# Os02g0519900 (Elongation factor 2) in Oryza sativa

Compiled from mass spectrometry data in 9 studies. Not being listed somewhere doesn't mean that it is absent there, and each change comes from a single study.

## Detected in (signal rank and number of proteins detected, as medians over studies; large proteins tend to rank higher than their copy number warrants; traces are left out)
shoot	#7 of 4300 (1 study)
shoot (Oryza sativa with Rhizoctonia solani)	#10 of 4300 (1 study)
cultured cells	#9 of 1900 (1 study)
seedling	#21 of 4200 (1 study)
leaf	#210 of 7500 (5 studies, 45 to 3500)
leaf (Oryza sativa with Schizotetranychus oryzae)	#200 of 510 (1 study)
seed	#840 of 6000 (1 study)

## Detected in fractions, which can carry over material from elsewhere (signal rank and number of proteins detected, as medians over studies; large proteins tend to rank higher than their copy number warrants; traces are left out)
shoot, extracellular vesicles	#51 of 3900 (1 study)
shoot, extracellular vesicles (Oryza sativa with Rhizoctonia solani)	#77 of 3300 (1 study)
mature grain, starch granules	#170 of 1200 (1 study)

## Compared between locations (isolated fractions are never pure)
Oryza sativa | seed vs leaf | 3-fold lower (n=3)